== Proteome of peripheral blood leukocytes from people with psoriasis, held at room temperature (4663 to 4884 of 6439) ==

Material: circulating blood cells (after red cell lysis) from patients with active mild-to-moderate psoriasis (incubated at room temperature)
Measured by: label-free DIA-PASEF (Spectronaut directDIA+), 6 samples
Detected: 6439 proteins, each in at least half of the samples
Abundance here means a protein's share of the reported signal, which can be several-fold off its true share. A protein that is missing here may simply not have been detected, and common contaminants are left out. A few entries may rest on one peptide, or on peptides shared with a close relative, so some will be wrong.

RRM2B (Ribonucleoside-diphosphate reductase subunit M2 B) [Q7LG56]: 6.3 ppm; GTF2F1 (General transcription factor IIF subunit 1) [P35269]: 6.3 ppm; INPP4B (Inositol polyphosphate 4-phosphatase type II) [O15327]: 6.3 ppm; TLE5 (TLE family member 5) [Q08117]: 6.3 ppm; TMEM164 (Transmembrane protein 164) [Q5U3C3]: 6.3 ppm; SNW1 (SNW domain-containing protein 1) [Q13573]: 6.3 ppm; AARS2 (Alanine--tRNA ligase, mitochondrial) [Q5JTZ9]: 6.3 ppm; EMC8 (ER membrane protein complex subunit 8) [O43402]: 6.3 ppm; YIPF6 (Protein YIPF6) [Q96EC8]: 6.3 ppm; ZDHHC17 (Palmitoyltransferase ZDHHC17) [Q8IUH5]: 6.3 ppm; RGS18 (Regulator of G-protein signaling 18) [Q9NS28]: 6.3 ppm; USP19 (Ubiquitin carboxyl-terminal hydrolase 19) [A0A0A0MR08]: 6.3 ppm; TSR2 (Pre-rRNA-processing protein TSR2 homolog) [Q969E8]: 6.3 ppm; STARD7 (StAR-related lipid transfer protein 7, mitochondrial) [Q9NQZ5]: 6.3 ppm; MRPL53 (Large ribosomal subunit protein mL53) [Q96EL3]: 6.3 ppm; BAZ1A (Bromodomain adjacent to zinc finger domain protein 1A) [Q9NRL2]: 6.3 ppm; ZNF524 (Zinc finger protein 524) [Q96C55]: 6.3 ppm; YBX3 (Y-box-binding protein 3) [P16989]: 6.3 ppm; EFR3A (Protein EFR3 homolog A) [Q14156]: 6.3 ppm.
PSME4 (Proteasome activator complex subunit 4) [Q14997]: 6.3 ppm; VRK3 (Serine/threonine-protein kinase VRK3) [Q8IV63]: 6.3 ppm; CTNNBIP1 (Beta-catenin-interacting protein 1) [Q9NSA3]: 6.3 ppm; SPAG1 (Sperm-associated antigen 1) [Q07617]: 6.3 ppm; MRPL2 (Large ribosomal subunit protein uL2m) [Q5T653]: 6.3 ppm; BCAP29 (B-cell receptor-associated protein 29) [Q9UHQ4]: 6.3 ppm; UTP14A (U3 small nucleolar RNA-associated protein 14 homolog A) [Q9BVJ6]: 6.3 ppm; ELP6 (Elongator complex protein 6) [Q0PNE2]: 6.3 ppm; CSNK1G1 (Casein kinase I isoform gamma-1) [Q9HCP0]: 6.3 ppm; MED21 (Mediator of RNA polymerase II transcription subunit 21) [Q13503]: 6.3 ppm; HBQ1 (Hemoglobin subunit theta-1) [P09105]: 6.2 ppm; ASF1B (Histone chaperone ASF1B) [Q9NVP2]: 6.2 ppm; SATB1 (DNA-binding protein SATB1) [Q01826]: 6.2 ppm; COG1 (Conserved oligomeric Golgi complex subunit 1) [Q8WTW3]: 6.2 ppm; NSL1 (Kinetochore-associated protein NSL1 homolog) [Q96IY1]: 6.2 ppm; BECN1 (Beclin-1) [Q14457]: 6.2 ppm; NDUFAF3 (NADH dehydrogenase [ubiquinone] 1 alpha subcomplex assembly factor 3) [Q9BU61]: 6.2 ppm; COG4 (Conserved oligomeric Golgi complex subunit 4) [Q9H9E3]: 6.2 ppm; MCM4 (DNA replication licensing factor MCM4) [P33991]: 6.2 ppm.
KIF21B (Kinesin-like protein KIF21B) [O75037]: 6.2 ppm; NUDT19 (Acyl-coenzyme A diphosphatase NUDT19) [A8MXV4]: 6.2 ppm; ISYNA1 (Inositol-3-phosphate synthase 1) [Q9NPH2]: 6.2 ppm; SLC25A40 (Mitochondrial glutathione transporter SLC25A40) [Q8TBP6]: 6.2 ppm; ITFG1 (T-cell immunomodulatory protein) [Q8TB96]: 6.2 ppm; CEACAM3 (Cell adhesion molecule CEACAM3) [P40198]: 6.2 ppm; ATG4C (Cysteine protease ATG4C) [Q96DT6]: 6.2 ppm; EMC10 (ER membrane protein complex subunit 10) [Q5UCC4]: 6.2 ppm; DCAF8 (DDB1- and CUL4-associated factor 8) [Q5TAQ9]: 6.2 ppm; ZYG11B (Protein zyg-11 homolog B) [Q9C0D3]: 6.2 ppm; STIM2 (Stromal interaction molecule 2) [Q9P246]: 6.2 ppm; FCHSD2 (F-BAR and double SH3 domains protein 2) [O94868]: 6.2 ppm; PGAP6 (Post-GPI attachment to proteins factor 6) [Q9HCN3]: 6.1 ppm; C5 (Complement C5) [P01031]: 6.1 ppm; NPL (N-acetylneuraminate lyase) [Q9BXD5]: 6.1 ppm; CEP97 (Centrosomal protein of 97 kDa) [Q8IW35]: 6.1 ppm; IGHV3-49 (Immunoglobulin heavy variable 3-49) [A0A0A0MS15]: 6.1 ppm; BET1L (BET1-like protein) [Q9NYM9]: 6.1 ppm; MAU2 (MAU2 chromatid cohesion factor homolog) [Q9Y6X3]: 6.1 ppm.
DPEP2 (Dipeptidase 2) [Q9H4A9]: 6.1 ppm; PUM1 (Pumilio homolog 1) [Q14671]: 6.1 ppm; DHRS11 (Dehydrogenase/reductase SDR family member 11) [Q6UWP2]: 6.1 ppm; PTGDR2 (Prostaglandin D2 receptor 2) [Q9Y5Y4]: 6.1 ppm; FER (Tyrosine-protein kinase Fer) [P16591]: 6.1 ppm; LIN7C (Protein lin-7 homolog C) [Q9NUP9]: 6.1 ppm; TRAPPC2/TRAPPC2B (Trafficking protein particle complex subunit 2) [P0DI81]: 6.1 ppm; SNX13 (Sorting nexin-13) [Q9Y5W8]: 6.1 ppm; TMEM40 (Transmembrane protein 40) [Q8WWA1]: 6.1 ppm; SLU7 (Pre-mRNA-splicing factor SLU7) [O95391]: 6.1 ppm; SMC5 (Structural maintenance of chromosomes protein 5) [Q8IY18]: 6.1 ppm; TRIP11 (Thyroid receptor-interacting protein 11) [Q15643]: 6.1 ppm; BANP (Protein BANP) [Q8N9N5]: 6.1 ppm; NAA50 (N-alpha-acetyltransferase 50) [Q9GZZ1]: 6.1 ppm; HOMER3 (Homer protein homolog 3) [Q9NSC5]: 6.1 ppm; LEPROTL1 (Leptin receptor overlapping transcript-like 1) [O95214]: 6.1 ppm; EP300 (Histone acetyltransferase p300) [Q09472]: 6.1 ppm; INPP5K (Inositol polyphosphate 5-phosphatase K) [Q9BT40]: 6.1 ppm; BRIX1 (Ribosome biogenesis protein BRX1 homolog) [Q8TDN6]: 6.1 ppm.
RAB2B (Ras-related protein Rab-2B) [Q8WUD1]: 6.1 ppm; ABHD13 (Protein ABHD13) [Q7L211]: 6.1 ppm; BTF3 (Transcription factor BTF3) [P20290]: 6.1 ppm; ITIH2 (Inter-alpha-trypsin inhibitor heavy chain H2) [P19823]: 6.1 ppm; MSL1 (Male-specific lethal 1 homolog) [Q68DK7]: 6 ppm; STX16 (Syntaxin-16) [O14662]: 6 ppm; PARP9 (Protein mono-ADP-ribosyltransferase PARP9) [Q8IXQ6]: 6 ppm; TYK2 (Non-receptor tyrosine-protein kinase TYK2) [P29597]: 6 ppm; CHCHD1 (Small ribosomal subunit protein mS37) [Q96BP2]: 6 ppm; HAT1 (Histone acetyltransferase type B catalytic subunit) [O14929]: 6 ppm; RNF167 (E3 ubiquitin-protein ligase RNF167) [Q9H6Y7]: 6 ppm; SCAF4 (SR-related and CTD-associated factor 4) [O95104]: 6 ppm; DNAAF10 (Dynein axonemal assembly factor 10) [Q96MX6]: 6 ppm; RPP38 (Ribonuclease P protein subunit p38) [P78345]: 6 ppm; THUMPD3 (tRNA (guanine(6)-N(2))-methyltransferase THUMP3) [Q9BV44]: 6 ppm; TACO1 (Translational activator of cytochrome c oxidase 1) [Q9BSH4]: 6 ppm; SERPINF1 (Pigment epithelium-derived factor) [P36955]: 6 ppm; BRD9 (Bromodomain-containing protein 9) [Q9H8M2]: 6 ppm; MAN2A2 (Alpha-mannosidase 2x) [P49641]: 6 ppm.
OCIAD2 (OCIA domain-containing protein 2) [Q56VL3]: 6 ppm; TNFSF10 (Tumor necrosis factor ligand superfamily member 10) [P50591]: 6 ppm; ZC3HAV1L (Zinc finger CCCH-type antiviral protein 1-like) [Q96H79]: 6 ppm; TSSC4 (U5 small nuclear ribonucleoprotein TSSC4) [Q9Y5U2]: 6 ppm; METTL21A (Protein N-lysine methyltransferase METTL21A) [Q8WXB1]: 6 ppm; NARS2 (Asparaginyl-tRNA synthetase) [Q96I59]: 6 ppm; RAPGEF1 (Rap guanine nucleotide exchange factor 1) [Q13905]: 6 ppm; RTF2 (Replication termination factor 2) [Q9BY42]: 6 ppm; TOMM5 (Mitochondrial import receptor subunit TOM5 homolog) [Q8N4H5]: 6 ppm; ERG28 (Ergosterol biosynthetic protein 28 homolog) [Q9UKR5]: 6 ppm; RAB29 (Ras-related protein Rab-7L1) [O14966]: 6 ppm; FCHSD1 (F-BAR and double SH3 domains protein 1) [Q86WN1]: 5.9 ppm; CAMK1D (Calcium/calmodulin-dependent protein kinase type 1D) [Q8IU85]: 5.9 ppm; COG3 (Conserved oligomeric Golgi complex subunit 3) [Q96JB2]: 5.9 ppm; NUCKS1 (Nuclear ubiquitous casein and cyclin-dependent kinase substrate 1) [Q9H1E3]: 5.9 ppm; ACTMAP (Actin maturation protease) [Q5BKX5]: 5.9 ppm; NDOR1 (NADPH-dependent diflavin oxidoreductase 1) [Q9UHB4]: 5.9 ppm; KYAT1 (Kynurenine--oxoglutarate transaminase 1) [Q16773]: 5.9 ppm; DCTD (Deoxycytidylate deaminase) [P32321]: 5.9 ppm.
ZMIZ1 (Zinc finger MIZ domain-containing protein 1) [Q9ULJ6]: 5.9 ppm; TMEM160 (Transmembrane protein 160) [Q9NX00]: 5.9 ppm; STAU2 (Double-stranded RNA-binding protein Staufen homolog 2) [Q9NUL3]: 5.9 ppm; SMN1 (Survival motor neuron protein) [Q16637]: 5.9 ppm; MPC2 (Mitochondrial pyruvate carrier 2) [O95563]: 5.9 ppm; ABCB10 (ATP-binding cassette sub-family B member 10, mitochondrial) [Q9NRK6]: 5.9 ppm; TMBIM6 (Bax inhibitor 1) [P55061]: 5.9 ppm; CEACAM6 (Cell adhesion molecule CEACAM6) [P40199]: 5.9 ppm; CHD1 (Chromodomain-helicase-DNA-binding protein 1) [O14646]: 5.9 ppm; PCCA (Propionyl-CoA carboxylase alpha chain, mitochondrial) [P05165]: 5.9 ppm; HYDIN (Hydrocephalus-inducing protein homolog) [Q4G0P3]: 5.9 ppm; RTN1 (Reticulon-1) [Q16799]: 5.9 ppm; BAG5 (BAG family molecular chaperone regulator 5) [Q9UL15]: 5.9 ppm; TANGO6 (Transport and Golgi organization protein 6 homolog) [Q9C0B7]: 5.9 ppm; DOHH (Deoxyhypusine hydroxylase) [Q9BU89]: 5.9 ppm; SRCAP (Helicase SRCAP) [Q6ZRS2]: 5.8 ppm; IDNK (Probable gluconokinase) [Q5T6J7]: 5.8 ppm; C17orf75 (Protein Njmu-R1) [Q9HAS0]: 5.8 ppm; PAFAH2 (Platelet-activating factor acetylhydrolase 2, cytoplasmic) [Q99487]: 5.8 ppm.
SPEN (Msx2-interacting protein) [Q96T58]: 5.8 ppm; CXCL5 (C-X-C motif chemokine 5) [P42830]: 5.8 ppm; HSDL1 (Inactive hydroxysteroid dehydrogenase-like protein 1) [Q3SXM5]: 5.8 ppm; CLP1 (Polyribonucleotide 5'-hydroxyl-kinase Clp1) [Q92989]: 5.8 ppm; PLEKHB2 (Pleckstrin homology domain-containing family B member 2) [Q96CS7]: 5.8 ppm; CHD3 (Chromodomain-helicase-DNA-binding protein 3) [Q12873]: 5.8 ppm; PLEKHA1 (Pleckstrin homology domain-containing family A member 1) [Q9HB21]: 5.8 ppm; ATP9A (Probable phospholipid-transporting ATPase IIA) [O75110]: 5.8 ppm; TMLHE (Trimethyllysine dioxygenase, mitochondrial) [Q9NVH6]: 5.8 ppm; MBD1 (Methyl-CpG-binding domain protein 1) [Q9UIS9]: 5.8 ppm; GCSAML (Germinal center-associated signaling and motility-like protein) [Q5JQS6]: 5.8 ppm; SERPINA6 (Corticosteroid-binding globulin) [P08185]: 5.8 ppm; RTN4IP1 (NAD(P)H oxidoreductase RTN4IP1, mitochondrial) [Q8WWV3]: 5.8 ppm; ARID1B (AT-rich interactive domain-containing protein 1B) [Q8NFD5]: 5.8 ppm; VPS37B (Vacuolar protein sorting-associated protein 37B) [Q9H9H4]: 5.8 ppm; SENP1 (Sentrin-specific protease 1) [Q9P0U3]: 5.8 ppm; ZNF652 (Zinc finger protein 652) [Q9Y2D9]: 5.8 ppm; RAMAC (RNA guanine-N7 methyltransferase activating subunit) [Q9BTL3]: 5.8 ppm; ZNF516 (Zinc finger protein 516) [Q92618]: 5.8 ppm.
RBM23 (Probable RNA-binding protein 23) [Q86U06]: 5.8 ppm; IGKV2D-24/IGKV2-24 (Probable non-functional immunoglobulin kappa variable 2D-24) [A0A075B6R9]: 5.8 ppm; USP32 (Ubiquitin carboxyl-terminal hydrolase 32) [Q8NFA0]: 5.8 ppm; SLA (Src-like-adapter) [Q13239]: 5.8 ppm; SRSF11 (Serine/arginine-rich splicing factor 11) [Q05519]: 5.8 ppm; CLPTM1L (Lipid scramblase CLPTM1L) [Q96KA5]: 5.7 ppm; PAN3 (PAN2-PAN3 deadenylation complex subunit PAN3) [Q58A45]: 5.7 ppm; MAPK7 (Mitogen-activated protein kinase 7) [Q13164]: 5.7 ppm; PRXL2A (Peroxiredoxin-like 2A) [Q9BRX8]: 5.7 ppm; GCDH (Glutaryl-CoA dehydrogenase, mitochondrial) [Q92947]: 5.7 ppm; L2HGDH (L-2-hydroxyglutarate dehydrogenase, mitochondrial) [Q9H9P8]: 5.7 ppm; SFT2D2 (Vesicle transport protein SFT2B) [O95562]: 5.7 ppm; HYPK (Huntingtin-interacting protein K) [Q9NX55]: 5.7 ppm; CA5B (Carbonic anhydrase 5B, mitochondrial) [Q9Y2D0]: 5.7 ppm; MZT1 (Mitotic-spindle organizing protein 1) [Q08AG7]: 5.7 ppm; NFIC (Nuclear factor 1 C-type) [P08651]: 5.7 ppm; PLOD1 (Procollagen-lysine,2-oxoglutarate 5-dioxygenase 1) [Q02809]: 5.7 ppm; SH3BP5L (SH3 domain-binding protein 5-like) [Q7L8J4]: 5.7 ppm; VPS52 (Vacuolar protein sorting-associated protein 52 homolog) [Q8N1B4]: 5.7 ppm.
MTHFR (Methylenetetrahydrofolate reductase (NADPH)) [P42898]: 5.7 ppm; PEX16 (Peroxisomal membrane protein PEX16) [Q9Y5Y5]: 5.7 ppm; DNAJA4 (DnaJ homolog subfamily A member 4) [Q8WW22]: 5.7 ppm; HDGFL3 (Hepatoma-derived growth factor-related protein 3) [Q9Y3E1]: 5.7 ppm; SHC1 (SHC-transforming protein 1) [P29353]: 5.7 ppm; GCHFR (GTP cyclohydrolase 1 feedback regulatory protein) [P30047]: 5.7 ppm; ZNF131 (Zinc finger protein 131) [D6RJH2]: 5.7 ppm; SLC25A22 (Mitochondrial glutamate carrier 1) [Q9H936]: 5.7 ppm; INTS5 (Integrator complex subunit 5) [Q6P9B9]: 5.7 ppm; ASCC1 (Activating signal cointegrator 1 complex subunit 1) [Q8N9N2]: 5.7 ppm; RUNX1 (Runt-related transcription factor 1) [Q01196]: 5.7 ppm; GEMIN5 (Gem-associated protein 5) [Q8TEQ6]: 5.7 ppm; TFRC (Transferrin receptor protein 1) [P02786]: 5.7 ppm; WDR3 (WD repeat-containing protein 3) [Q9UNX4]: 5.7 ppm; ZC3H7A (Zinc finger CCCH domain-containing protein 7A) [Q8IWR0]: 5.6 ppm; CLASP1 (CLIP-associating protein 1) [Q7Z460]: 5.6 ppm; ATAD2B (ATPase family AAA domain-containing protein 2B) [Q9ULI0]: 5.6 ppm; AKR1C3 (Aldo-keto reductase family 1 member C3) [P42330]: 5.6 ppm; SYNJ2BP (Synaptojanin-2-binding protein) [P57105]: 5.6 ppm.
PGR (Progesterone receptor) [P06401]: 5.6 ppm; TAB3 (TGF-beta-activated kinase 1 and MAP3K7-binding protein 3) [Q8N5C8]: 5.6 ppm; PIGN (GPI ethanolamine phosphate transferase 1) [A0A1W2PNH8]: 5.6 ppm; SAMD9L (Sterile alpha motif domain-containing protein 9-like) [Q8IVG5]: 5.6 ppm; INTS1 (Integrator complex subunit 1) [Q8N201]: 5.6 ppm; LUZP1 (Leucine zipper protein 1) [Q86V48]: 5.6 ppm; G6PC3 (Glucose-6-phosphatase 3) [Q9BUM1]: 5.6 ppm; HLA-DOA (HLA class II histocompatibility antigen, DO alpha chain) [P06340]: 5.6 ppm; C1RL (Complement C1r subcomponent-like protein) [Q9NZP8]: 5.6 ppm; ZNF830 (Zinc finger protein 830) [Q96NB3]: 5.6 ppm; SLC9A1 (Sodium/hydrogen exchanger 1) [P19634]: 5.6 ppm; CDC16 (Cell division cycle protein 16 homolog) [Q13042]: 5.6 ppm; CNOT2 (CCR4-NOT transcription complex subunit 2) [Q9NZN8]: 5.6 ppm; PFN2 (Profilin-2) [P35080]: 5.6 ppm; RBM15 (RNA-binding protein 15) [Q96T37]: 5.6 ppm; BCL2L1 (Bcl-2-like protein 1) [Q07817]: 5.6 ppm; MED15 (Mediator of RNA polymerase II transcription subunit 15) [Q96RN5]: 5.6 ppm; PRXL2B (Prostamide/prostaglandin F synthase) [Q8TBF2]: 5.6 ppm; NATD1 (Protein NATD1) [Q8N6N6]: 5.6 ppm.
MSI2 (RNA-binding protein Musashi homolog 2) [Q96DH6]: 5.6 ppm; LRWD1 (Leucine-rich repeat and WD repeat-containing protein 1) [Q9UFC0]: 5.6 ppm; MINDY3 (Ubiquitin carboxyl-terminal hydrolase MINDY-3) [Q9H8M7]: 5.6 ppm; SCYL3 (Protein-associating with the carboxyl-terminal domain of ezrin) [Q8IZE3]: 5.6 ppm; RRP1 (Ribosomal RNA processing protein 1 homolog A) [P56182]: 5.6 ppm; ANAPC1 (Anaphase-promoting complex subunit 1) [Q9H1A4]: 5.6 ppm; BCAM (Basal cell adhesion molecule) [P50895]: 5.6 ppm; UBE2E3/UBE2E2 (Ubiquitin-conjugating enzyme E2 E3) [Q969T4]: 5.5 ppm; MT-ND5 (NADH-ubiquinone oxidoreductase chain 5) [P03915]: 5.5 ppm; ZFYVE27 (Protrudin) [Q5T4F4]: 5.5 ppm; ALG3 (Dol-P-Man:Man(5)GlcNAc(2)-PP-Dol alpha-1,3-mannosyltransferase) [Q92685]: 5.5 ppm; AP4B1 (AP-4 complex subunit beta-1) [Q9Y6B7]: 5.5 ppm; HSH2D (Hematopoietic SH2 domain-containing protein) [Q96JZ2]: 5.5 ppm.